Title: Nrdc Nardilysin, Mus musculus (entries 1 to 182 of 364)

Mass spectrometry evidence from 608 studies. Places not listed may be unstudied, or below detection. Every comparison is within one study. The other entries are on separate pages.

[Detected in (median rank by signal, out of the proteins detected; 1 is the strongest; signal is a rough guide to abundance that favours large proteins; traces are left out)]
* B16 cells	rank 210 of 5600 (1 study)
* embryo head	rank 360 of 7400 (1 study)
* testis	rank 440 of 5500 (8 studies, middle half 320 to 720)
* lymph node T cells	rank 500 of 7000 (1 study)
* MH22a cells	rank 520 of 6300 (1 study)
* B16-F10 cells	rank 570 of 7400 (1 study)
* ML-1 cells	rank 640 of 7000 (1 study)
* bEnd.3 cells	rank 570 of 5300 (2 studies, 260 to 880)
* Th2 cells	rank 690 of 7200 (1 study)
* granulosa cells	rank 470 of 3200 (1 study)
* saliva	rank 450 of 2700 (1 study)
* cortical neurons (Mus musculus with West Nile virus)	rank 610 of 4800 (1 study)
* neocortex	rank 650 of 5100 (1 study)
* activated B cells	rank 810 of 7800 (2 studies, 690 to 940)
* activated CD4+ T cells	rank 640 of 4600 (2 studies, 600 to 680)
* liver sinusoidal endothelial cells	rank 760 of 6500 (1 study)
* LLC cells	rank 700 of 5500 (1 study)
* germinal vesicle oocytes	rank 600 of 3800 (2 studies, 460 to 740)
* NIH-3T3 cells	rank 640 of 4300 (9 studies, middle half 540 to 820)
* cortical astrocytes	rank 820 of 6500 (1 study)
* neuroblastoma tumor	rank 930 of 8200 (2 studies, 730 to 1100)
* cortical cultures	rank 680 of 4200 (1 study)
* forebrain	rank 910 of 7600 (1 study)
* MutuDC cells	rank 850 of 6400 (1 study)
* MII oocytes	rank 770 of 5200 (3 studies, 610 to 1100)
* lens	rank 600 of 3100 (2 studies)
* AML cells	rank 810 of 5600 (1 study)
* glomeruli	rank 1100 of 9700 (1 study)
* gastruloids	rank 800 of 5000 (1 study)
* spinal cord neural stem cells	rank 840 of 5400 (1 study)
* blood progenitor cells	rank 1000 of 8300 (1 study)
* activated splenocytes	rank 840 of 5000 (1 study)
* spermatogonia	rank 940 of 5900 (2 studies, 920 to 960)
* paw skin	rank 1000 of 6900 (2 studies)
* podocytes	rank 910 of 5500 (2 studies, 740 to 1100)
* late 2-cell embryo	rank 900 of 5200 (2 studies, 730 to 1100)
* cortical cultures (Mus musculus with Human alphaherpesvirus 1)	rank 810 of 4100 (1 study)
* immortalized macrophages	rank 900 of 4900 (1 study)
* pancreatic epithelial cells	rank 940 of 5400 (1 study)
* oocytes	rank 770 of 3600 (5 studies, 390 to 2100)
* C2C12 cells	rank 1000 of 6100 (2 studies, 980 to 1100)
* full-grown oocytes	rank 740 of 3200 (2 studies, 620 to 870)
* cytotoxic T cells	rank 1100 of 6600 (5 studies, 910 to 1200)
* C2C12 myoblasts	rank 550 of 1700 (1 study)
* RAW264.7 cells	rank 970 of 5300 (3 studies, 970 to 1500)
* diaphragm	rank 1100 of 6100 (1 study)
* back skin	rank 830 of 3600 (1 study)
* late 1-cell embryo	rank 1000 of 5200 (2 studies, 840 to 1200)
* head	rank 1100 of 5800 (1 study)
* spleen B cells	rank 1100 of 5900 (2 studies, 1000 to 1100)
* preosteoclasts	rank 1000 of 5600 (1 study)
* lung tumor	rank 1000 of 5000 (2 studies)
* skin fibroblasts	rank 1100 of 5400 (1 study)
* lineage-negative bone marrow cells	rank 930 of 4000 (1 study)
* E0771 cells	rank 1100 of 6000 (1 study)
* B cells	rank 1200 of 6000 (3 studies, 390 to 1800)
* CLU177 cells	rank 970 of 4100 (1 study)
* N9 microglia	rank 1200 of 6300 (1 study)
* lung adenocarcinoma cells	rank 1100 of 5500 (1 study)
* spinal cord stem cell cultures	rank 1100 of 4900 (1 study)
* embryo	rank 1100 of 5400 (2 studies, 860 to 1400)
* colon epithelial cells	rank 1200 of 5800 (4 studies, 720 to 2400)
* pancreas	rank 1300 of 7400 (2 studies, 910 to 1700)
* spermatocytes	rank 1300 of 7000 (1 study)
* pericytes	rank 1100 of 5000 (1 study)
* bone marrow pro/pre-B cells	rank 1000 of 4200 (1 study)
* iKras PDAC cells	rank 1100 of 5100 (1 study)
* tenocytes	rank 1300 of 6200 (1 study)
* spinal cord macrophages	rank 1500 of 8400 (1 study)
* Ba/F3 cells	rank 1100 of 4900 (3 studies, 820 to 1200)
* 8-cell embryo	rank 700 of 1900 (4 studies, 560 to 1100)
* BV-2 cells	rank 1200 of 6000 (5 studies, 660 to 1600)
* cancer-associated fibroblasts	rank 1200 of 5500 (1 study)
* bone marrow neutrophils	rank 1000 of 4000 (3 studies, 910 to 2400)
* IMG microglial cells	rank 1400 of 7700 (2 studies, 1400 to 1500)
* round spermatids	rank 1300 of 6100 (2 studies, 1200 to 1300)
* 2-cell embryo	rank 710 of 1800 (2 studies, 650 to 770)
* embryonic stem cells	rank 1200 of 5000 (23 studies, middle half 930 to 1800)
* forepaw	rank 980 of 3500 (1 study)
* embryonic cerebral cortex	rank 1300 of 6200 (2 studies, 1100 to 1500)
* bone marrow inflammatory monocytes	rank 1400 of 6700 (1 study)
* cortical neurons	rank 1200 of 5200 (8 studies, middle half 970 to 1500)
* 4-cell embryo	rank 700 of 1700 (4 studies, 500 to 1000)
* lung neutrophils	rank 1100 of 4000 (2 studies, 840 to 1300)
* mast cells	rank 1400 of 6600 (1 study)
* thymus	rank 1500 of 7800 (3 studies, 740 to 1700)
* MEF cells	rank 1200 of 5100 (1 study)
* T-cell blasts	rank 1100 of 4100 (1 study)
* mini-oocytes	rank 1300 of 6000 (1 study)
* alveolar macrophages	rank 1100 of 4000 (1 study)
* 1-cell embryo	rank 790 of 2000 (2 studies, 680 to 910)
* fibroblasts	rank 1400 of 6400 (2 studies, 1000 to 1800)
* natural killer cells	rank 1200 of 4600 (1 study)
* NSC-34 cells	rank 1400 of 6300 (1 study)
* T cells	rank 1400 of 6100 (3 studies, 1100 to 1600)
* Th17 cells	rank 1400 of 6000 (1 study)
* thalamus	rank 1700 of 8800 (1 study)
* embryonic fibroblasts	rank 1300 of 5300 (24 studies, middle half 1000 to 1800)
* LM3 cells	rank 1400 of 5800 (1 study)
* cardiac outflow tract	rank 1400 of 6200 (1 study)
* pluripotent stem cells	rank 1500 of 7000 (1 study)
* spleen	rank 1500 of 7000 (10 studies, middle half 940 to 2000)
* NCU10K cells	rank 1100 of 3600 (1 study)
* bone marrow-derived macrophages	rank 1400 of 5600 (10 studies, middle half 920 to 1800)
* immortalized bone marrow-derived macrophages	rank 1300 of 5100 (3 studies, 770 to 1900)
* kidney glomerulus	rank 1800 of 8800 (1 study)
* tail tendon	rank 910 of 2300 (1 study)
* pre-B cells	rank 1000 of 3000 (2 studies, 860 to 1200)
* alveolar type 2 cells	rank 1200 of 3700 (1 study)
* neural stem cells	rank 1200 of 4000 (3 studies, 1100 to 1600)
* visceral adipose tissue	rank 1800 of 8700 (1 study)
* BMA3.1A7 cells	rank 1400 of 5500 (1 study)
* hepatocytes	rank 1700 of 7600 (3 studies, 1400 to 4900)
* hippocampal slice culture	rank 820 of 1800 (1 study)
* colon (Mus musculus with Citrobacter rodentium)	rank 1400 of 4700 (1 study)
* pancreatic islets	rank 1500 of 5900 (5 studies, 830 to 1900)
* leukemia stem cells	rank 1600 of 6100 (2 studies, 1500 to 1700)
* AML12 cells	rank 1500 of 5600 (2 studies, 1400 to 1600)
* sperm	rank 1300 of 4200 (3 studies, 1200 to 1700)
* MPC3 cells	rank 1000 of 2500 (1 study)
* metaphase II oocytes	rank 850 of 1600 (1 study)
* midbrain	rank 1500 of 5100 (1 study)
* ovary	rank 1800 of 6900 (2 studies, 1500 to 2000)
* J774A.1 cells	rank 1600 of 5900 (1 study)
* cultured hippocampal neurons	rank 1400 of 4400 (1 study)
* skin	rank 1100 of 2600 (3 studies, 1100 to 1300)
* MIN6 cells	rank 1600 of 5600 (2 studies, 630 to 2600)
* RAW264.7 cells (Mus musculus with Streptococcus suis)	rank 1100 of 2800 (1 study)
* neural retina	rank 1700 of 6200 (2 studies, 1700 to 1800)
* stomach	rank 1900 of 7700 (3 studies, 1700 to 2800)
* lung fibroblasts	rank 1800 of 7100 (1 study)
* CD4+ T cells	rank 1800 of 6600 (8 studies, middle half 1500 to 2100)
* spleen T cells	rank 1300 of 3300 (1 study)
* bone marrow	rank 1500 of 4400 (4 studies, 1100 to 1900)
* gonadal adipose tissue	rank 1800 of 6400 (1 study)
* lens fiber cells	rank 1100 of 2400 (1 study)
* Pfa1 cells	rank 1400 of 4100 (1 study)
* muscle	rank 1300 of 3500 (1 study)
* forearm bone	rank 1800 of 6400 (1 study)
* glomerulus	rank 1700 of 6100 (3 studies, 1700 to 3500)
* cortico-hippocampal neurons	rank 1400 of 3800 (1 study)
* peritoneal exudate cells	rank 1500 of 4700 (1 study)
* morula	rank 1100 of 2400 (4 studies, 640 to 1300)
* cultured microglia	rank 1900 of 7000 (1 study)
* neural progenitor cells	rank 1500 of 4600 (2 studies, 1200 to 1900)
* bone marrow monocytes	rank 1400 of 4100 (1 study)
* lung	rank 1800 of 6300 (14 studies, middle half 1600 to 2500)
* hippocampal neurons	rank 2000 of 7300 (2 studies, 1400 to 2500)
* prefrontal cortex	rank 1700 of 5600 (4 studies, 1500 to 2600)
* femur	rank 1800 of 6200 (1 study)
* Pfa1 embryonic fibroblasts	rank 1200 of 2800 (1 study)
* pelvis	rank 1800 of 6100 (1 study)
* bone marrow-derived dendritic cells	rank 1300 of 3200 (1 study)
* blastocyst	rank 1600 of 4300 (4 studies, 1200 to 2900)
* jejunum	rank 1800 of 5400 (3 studies, 850 to 2100)
* primary neurons	rank 2300 of 9200 (1 study)
* marginal zone B cells	rank 1700 of 4900 (1 study)
* splenic marginal zone B cells	rank 1700 of 4900 (1 study)
* retinal progenitor cells	rank 1700 of 4700 (1 study)
* TtT/GF cells	rank 1100 of 2000 (1 study)
* aorta	rank 1600 of 4400 (3 studies, 1300 to 1800)
* intestinal organoids	rank 1800 of 5300 (2 studies, 1700 to 1900)
* peritoneal macrophages	rank 2000 of 6800 (1 study)
* naive CD4+ T cells	rank 1500 of 3800 (3 studies, 1400 to 1700)
* heart left ventricle	rank 1800 of 5000 (3 studies, 1200 to 2200)
* muscle satellite cells	rank 1300 of 2700 (1 study)
* blood plasma	rank 1200 of 2400 (1 study)
* gonadal white adipocytes	rank 2200 of 7600 (1 study)
* calvaria	rank 1700 of 4600 (1 study)
* liver	rank 1800 of 5200 (68 studies, middle half 1200 to 2200)
* synovial fluid	rank 1100 of 2000 (1 study)
* CD8+ T cells	rank 2100 of 6600 (13 studies, middle half 1500 to 2400)
* peritoneal mast cells	rank 1700 of 4700 (1 study)
* mammary tumor cells	rank 1300 of 2700 (1 study)
* liver endothelial cells	rank 1600 of 4100 (1 study)
* cerebral cortex	rank 1800 of 5000 (13 studies, middle half 1500 to 2400)
* Hoxb8-derived macrophages	rank 1700 of 4300 (1 study)
* subcutaneous white adipose tissue	rank 2000 of 6100 (3 studies, 2000 to 2800)
* large intestine	rank 2200 of 7300 (1 study)
* primary myoblasts	rank 1900 of 5000 (2 studies, 1100 to 2700)
* small intestine	rank 2000 of 6000 (2 studies, 1600 to 2500)
* inhibitory forebrain neurons	rank 1600 of 3800 (1 study)